Entamoeba histolytica hgl1 Galactose/N-acetyl-D-galactosamine lectin heavy subunit 1

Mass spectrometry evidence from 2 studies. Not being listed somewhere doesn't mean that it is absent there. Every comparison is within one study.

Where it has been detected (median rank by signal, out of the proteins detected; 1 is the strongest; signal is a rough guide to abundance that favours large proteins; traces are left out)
- 3D intestinal model (Homo sapiens with Entamoeba histolytica)	#110 of 1200 (1 study)
- cultured cells	#330 of 1800 (1 study)

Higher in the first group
- 3D intestinal tissue model of human colon | Entamoeba histolytica infection vs uninfected | quantified only in infected (n=3)